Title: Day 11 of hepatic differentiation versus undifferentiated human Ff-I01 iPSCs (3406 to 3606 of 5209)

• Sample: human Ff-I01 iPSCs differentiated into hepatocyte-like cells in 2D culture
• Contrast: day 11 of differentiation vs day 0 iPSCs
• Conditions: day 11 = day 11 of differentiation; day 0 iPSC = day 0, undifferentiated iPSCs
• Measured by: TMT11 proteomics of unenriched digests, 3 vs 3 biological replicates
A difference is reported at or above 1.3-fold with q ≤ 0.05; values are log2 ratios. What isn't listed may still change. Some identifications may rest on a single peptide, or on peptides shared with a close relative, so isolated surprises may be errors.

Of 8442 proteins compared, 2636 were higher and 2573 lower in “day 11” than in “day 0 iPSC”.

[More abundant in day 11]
Symbol,Protein name,Log2 fold change,Same direction in
NEK6,Serine/threonine-protein kinase Nek6,+0.9,3/3
SECISBP2L,Selenocysteine insertion sequence-binding protein 2-like,+0.9,3/3
TPRN,Taperin,+0.9,3/3
TMOD3,Tropomodulin-3,+0.9,3/3
GOLGA5,Golgin subfamily A member 5,+0.9,3/3
HOMEZ,Homeobox and leucine zipper protein Homez,+0.9,3/3
ARHGAP18,Rho GTPase-activating protein 18,+0.9,3/3
ZNF22,Zinc finger protein 22,+0.9,3/3
FZD7,Frizzled-7,+0.9,3/3
HSDL1,Inactive hydroxysteroid dehydrogenase-like protein 1,+0.9,3/3
MOSPD2,Motile sperm domain-containing protein 2,+0.9,3/3
TMEM168,Transmembrane protein 168,+0.9,2/2
SMO,Protein smoothened,+0.9,3/3
GPD1,"Glycerol-3-phosphate dehydrogenase [NAD(+)], cytoplasmic",+0.9,3/3
POC1B-GALNT4,Polypeptide N-acetylgalactosaminyltransferase,+0.9,2/2
GNAS,Guanine nucleotide-binding protein G(s) subunit alpha isoforms short,+0.9,3/3
DIPK2A,Divergent protein kinase domain 2A,+0.9,3/3
RAB32,Ras-related protein Rab-32,+0.9,3/3
ARHGAP39,Rho GTPase-activating protein 39,+0.9,3/3
MRPS21,Small ribosomal subunit protein bS21m,+0.9,3/3
EOGT,EGF domain-specific O-linked N-acetylglucosamine transferase,+0.9,3/3
PATJ,InaD-like protein,+0.9,3/3
FGFR2,Fibroblast growth factor receptor 2,+0.9,3/3
ACOT2,"Acyl-coenzyme A thioesterase 2, mitochondrial",+0.9,3/3
ZNF48,Zinc finger protein 48,+0.9,3/3
RIGI,Antiviral innate immune response receptor RIG-I,+0.9,3/3
DCUN1D3,DCN1-like protein 3,+0.9,3/3
PANX1,Pannexin-1,+0.9,3/3
AGTRAP,Type-1 angiotensin II receptor-associated protein,+0.9,3/3
RBMXL1,"RNA binding motif protein, X-linked-like-1",+0.9,3/3
RAB2A,Ras-related protein Rab-2A,+0.9,3/3
INSR,Insulin receptor,+0.9,3/3
FLOT2,Flotillin-2,+0.9,3/3
PXYLP1,2-phosphoxylose phosphatase 1,+0.9,3/3
TEX2,Testis-expressed protein 2,+0.9,3/3
DST,Dystonin,+0.9,3/3
RAB10,Ras-related protein Rab-10,+0.9,3/3
SETD5,SET domain-containing protein 5,+0.9,3/3
ACSL3,Fatty acid CoA ligase Acsl3,+0.9,3/3
GSDME,Gasdermin-E,+0.9,3/3
PI4K2B,Phosphatidylinositol 4-kinase type 2-beta,+0.9,3/3
MAP9,Microtubule-associated protein 9,+0.9,2/2
UFL1,E3 UFM1-protein ligase 1,+0.9,3/3
ARHGAP31,Rho GTPase-activating protein 31,+0.9,3/3
TYW1,S-adenosyl-L-methionine-dependent tRNA 4-demethylwyosine synthase TYW1,+0.9,3/3
CROT,Peroxisomal carnitine O-octanoyltransferase,+0.9,3/3
SGCE,Epsilon-sarcoglycan,+0.9,3/3
TTN,Titin,+0.9,3/3
APOBEC3F,DNA dC->dU-editing enzyme APOBEC-3F,+0.9,3/3
LMTK2,Serine/threonine-protein kinase LMTK2,+0.9,3/3
SFXN4,Sideroflexin-4,+0.9,3/3
FAM107B,Protein FAM107B,+0.9,3/3
LRP6,Low-density lipoprotein receptor-related protein 6,+0.9,3/3
SFXN1,Sideroflexin-1,+0.9,3/3
YIPF6,Protein YIPF6,+0.9,3/3
ARHGAP42,Rho GTPase-activating protein 42,+0.9,3/3
ALYREF,THO complex subunit 4,+0.9,3/3
DDX52,Probable ATP-dependent RNA helicase DDX52,+0.9,3/3
SPART,Spartin,+0.9,3/3
ACSL5,Long-chain-fatty-acid--CoA ligase 5,+0.9,3/3
ATAD1,Outer mitochondrial transmembrane helix translocase,+0.9,3/3
DNAJB11,DnaJ homolog subfamily B member 11,+0.9,3/3
KDM5A,Lysine-specific demethylase 5A,+0.9,3/3
REXO1,RNA exonuclease 1 homolog,+0.9,2/2
CHMP6,Charged multivesicular body protein 6,+0.9,3/3
AIFM2,Ferroptosis suppressor protein 1,+0.9,3/3
BAZ1B,Tyrosine-protein kinase BAZ1B,+0.9,3/3
GULP1,PTB domain-containing engulfment adapter protein 1,+0.9,3/3
ZNF592,Zinc finger protein 592,+0.9,3/3
HSD17B2,17-beta-hydroxysteroid dehydrogenase type 2,+0.9,3/3
GPAM,"Glycerol-3-phosphate acyltransferase 1, mitochondrial",+0.9,3/3
POTEI,POTE ankyrin domain family member I,+0.9,3/3
PGAP6,Post-GPI attachment to proteins factor 6,+0.9,3/3
DDR1,Epithelial discoidin domain-containing receptor 1,+0.9,3/3
ABAT,"4-aminobutyrate aminotransferase, mitochondrial",+0.9,3/3
NOP56,Nucleolar protein 56,+0.9,3/3
TMEM209,Transmembrane protein 209,+0.9,3/3
LCLAT1,Lysocardiolipin acyltransferase 1,+0.9,3/3
POMGNT1,"Protein O-linked-mannose beta-1,2-N-acetylglucosaminyltransferase 1",+0.9,3/3
H3C15,Histone H3.2,+0.9,3/3
STX16,Syntaxin-16,+0.9,3/3
TSPAN6,Tetraspanin-6,+0.9,3/3
PURB,Transcriptional regulator protein Pur-beta,+0.9,3/3
TRADD,Tumor necrosis factor receptor type 1-associated DEATH domain protein,+0.9,3/3
ZFPL1,Zinc finger protein-like 1,+0.9,3/3
OAT,"Ornithine aminotransferase, mitochondrial",+0.9,3/3
CORO1C,Coronin-1C,+0.9,3/3
PPP1R14A,Protein phosphatase 1 regulatory subunit 14A,+0.9,3/3
CYC1,"Cytochrome c1, heme protein, mitochondrial",+0.9,3/3
RAB3D,Ras-related protein Rab-3D,+0.9,3/3
UQCRH,"Cytochrome b-c1 complex subunit 6, mitochondrial",+0.9,3/3
TSPAN18,Tetraspanin,+0.9,3/3
RAB5C,Ras-related protein Rab-5C,+0.9,3/3
FAM118A,Protein FAM118A,+0.9,3/3
ABCA7,Phospholipid-transporting ATPase ABCA7,+0.9,3/3
ZNF521,Zinc finger protein 521,+0.9,3/3
SEPT11,Septin-11,+0.9,3/3
CAPN5,Calpain-5,+0.9,3/3
C19orf47,Uncharacterized protein C19orf47,+0.9,3/3
TYRO3,Receptor protein-tyrosine kinase,+0.9,3/3

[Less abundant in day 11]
Gene,Description,Log2 fold change,Same direction in
ALKBH4,Alpha-ketoglutarate-dependent dioxygenase alkB homolog 4,-0.8,3/3
BRAF,Serine/threonine-protein kinase B-raf,-0.8,3/3
TRAF2,TNF receptor-associated factor 2,-0.8,3/3
SBF2,Myotubularin-related protein 13,-0.8,3/3
LIN28B,Protein lin-28 homolog B,-0.8,3/3
EIF4B,Eukaryotic translation initiation factor 4B,-0.8,3/3
DCK,Deoxycytidine kinase,-0.8,3/3
ZNHIT2,Zinc finger HIT domain-containing protein 2,-0.8,3/3
UBAP2L,Ubiquitin-associated protein 2-like,-0.8,3/3
SOX13,Transcription factor SOX-13,-0.8,3/3
CLASP1,CLIP-associating protein 1,-0.8,3/3
GEMIN2,Gem-associated protein 2,-0.8,3/3
DNAJB1,DnaJ homolog subfamily B member 1,-0.8,3/3
SHMT2,"Serine hydroxymethyltransferase, mitochondrial",-0.8,3/3
GNPDA2,Glucosamine-6-phosphate deaminase 2,-0.8,3/3
BLVRB,Flavin reductase (NADPH),-0.8,3/3
CLTCL1,Clathrin heavy chain 2,-0.8,3/3
RNH1,Ribonuclease inhibitor,-0.8,3/3
FAM83G,Protein FAM83G,-0.8,3/3
CACUL1,CDK2-associated and cullin domain-containing protein 1,-0.8,3/3
STAMBP,STAM-binding protein,-0.8,3/3
ICE2,Little elongation complex subunit 2,-0.8,2/2
ARHGEF40,Rho guanine nucleotide exchange factor 40,-0.8,3/3
NMT1,Glycylpeptide N-tetradecanoyltransferase 1,-0.8,3/3
ARHGAP12,Rho GTPase-activating protein 12,-0.8,3/3
MYCBP,c-Myc-binding protein,-0.8,3/3
PSMD8,26S proteasome non-ATPase regulatory subunit 8,-0.8,3/3
ANKRD52,Serine/threonine-protein phosphatase 6 regulatory ankyrin repeat subunit C,-0.8,3/3
PAK2,Serine/threonine-protein kinase PAK 2,-0.8,3/3
MRM1,"rRNA methyltransferase 1, mitochondrial",-0.8,3/3
COPS4,COP9 signalosome complex subunit 4,-0.8,3/3
TUBB4B,Tubulin beta-4B chain,-0.8,3/3
EIF2A,Eukaryotic translation initiation factor 2A,-0.8,3/3
TNFAIP2,Tumor necrosis factor alpha-induced protein 2,-0.8,3/3
EDRF1,Erythroid differentiation-related factor 1,-0.8,3/3
SPECC1L,Cytospin-A,-0.8,3/3
RPRD1A,Regulation of nuclear pre-mRNA domain-containing protein 1A,-0.8,3/3
RNF181,E3 ubiquitin-protein ligase RNF181,-0.8,3/3
SIRPA,Tyrosine-protein phosphatase non-receptor type substrate 1,-0.8,3/3
HIF1AN,Hypoxia-inducible factor 1-alpha inhibitor,-0.8,3/3
UBR3,E3 ubiquitin-protein ligase UBR3,-0.8,3/3
ZC3HAV1L,Zinc finger CCCH-type antiviral protein 1-like,-0.8,3/3
PDSS2,All trans-polyprenyl-diphosphate synthase PDSS2,-0.8,3/3
DENND10,DENN domain-containing protein 10,-0.8,3/3
CDV3,Protein CDV3 homolog,-0.8,3/3
HSF1,Heat shock factor protein 1,-0.8,3/3
HERC2,E3 ubiquitin-protein ligase HERC2,-0.8,3/3
ZNF106,Zinc finger protein 106,-0.8,3/3
VRK1,Serine/threonine-protein kinase VRK1,-0.8,3/3
POLR3C,DNA-directed RNA polymerase III subunit RPC3,-0.8,3/3
VPS8,Vacuolar protein sorting-associated protein 8 homolog,-0.8,3/3
TNFRSF12A,Tumor necrosis factor receptor superfamily member 12A,-0.8,2/2
PSMD2,26S proteasome non-ATPase regulatory subunit 2,-0.8,3/3
C1orf198,Uncharacterized protein C1orf198,-0.8,3/3
PSMA7,Proteasome subunit alpha type-7,-0.8,3/3
ARAF,Serine/threonine-protein kinase A-Raf,-0.8,3/3
ALDH7A1,Alpha-aminoadipic semialdehyde dehydrogenase,-0.8,3/3
DIMT1,Dimethyladenosine transferase,-0.8,3/3
SINHCAF,SIN3-HDAC complex-associated factor,-0.8,3/3
BABAM2,BRISC and BRCA1-A complex member 2,-0.8,3/3
RCN3,Reticulocalbin-3,-0.8,3/3
EIF4A2,Eukaryotic initiation factor 4A-II,-0.7,3/3
MOCS3,Adenylyltransferase and sulfurtransferase MOCS3,-0.7,3/3
MAPKAPK5,MAP kinase-activated protein kinase 5,-0.7,3/3
TBC1D17,TBC1 domain family member 17,-0.7,3/3
CUL4B,Cullin-4B,-0.7,3/3
HMGB1,High mobility group protein B1,-0.7,3/3
PPWD1,Peptidylprolyl isomerase domain and WD repeat-containing protein 1,-0.7,3/3
C15orf39,Uncharacterized protein C15orf39,-0.7,3/3
PUS3,tRNA pseudouridine(38/39) synthase,-0.7,3/3
KPTN,Kaptin,-0.7,2/2
AKT1S1,Proline-rich AKT1 substrate 1,-0.7,3/3
CDC23,Cell division cycle protein 23 homolog,-0.7,3/3
POMP,Proteasome maturation protein,-0.7,3/3
CCDC53,WASH complex subunit CCDC53,-0.7,3/3
USP9Y,Ubiquitin carboxyl-terminal hydrolase 9Y,-0.7,2/2
C11orf54,Ester hydrolase C11orf54,-0.7,3/3
PARN,Poly(A)-specific ribonuclease PARN,-0.7,3/3
RNF20,E3 ubiquitin-protein ligase BRE1A,-0.7,3/3
IGF2BP3,Insulin-like growth factor 2 mRNA-binding protein 3,-0.7,3/3
PMM2,Phosphomannomutase 2,-0.7,3/3
PGLS,6-phosphogluconolactonase,-0.7,3/3
PGP,Glycerol-3-phosphate phosphatase,-0.7,3/3
PSMA4,Proteasome subunit alpha type-4,-0.7,3/3
FBXL18,F-box/LRR-repeat protein 18,-0.7,3/3
COMMD8,COMM domain-containing protein 8,-0.7,3/3
TRAPPC2L,Trafficking protein particle complex subunit 2-like protein,-0.7,3/3
WWP1,NEDD4-like E3 ubiquitin-protein ligase WWP1,-0.7,3/3
DRG1,Developmentally-regulated GTP-binding protein 1,-0.7,3/3
LIPA,Lysosomal acid lipase/cholesteryl ester hydrolase,-0.7,3/3
FNTB,Protein farnesyltransferase subunit beta,-0.7,3/3
METAP2,Methionine aminopeptidase 2,-0.7,3/3
RB1CC1,RB1-inducible coiled-coil protein 1,-0.7,3/3
IFT172,Intraflagellar transport protein 172 homolog,-0.7,3/3
KATNAL1,Katanin p60 ATPase-containing subunit A-like 1,-0.7,3/3
EPHA1,Ephrin type-A receptor 1,-0.7,3/3
ECHDC1,Ethylmalonyl-CoA decarboxylase,-0.7,3/3
PPP4C,Serine/threonine-protein phosphatase 4 catalytic subunit,-0.7,3/3
NUP107,Nuclear pore complex protein Nup107,-0.7,3/3
FLAD1,FAD synthase,-0.7,3/3
NOLC1,Nucleolar and coiled-body phosphoprotein 1,-0.7,3/3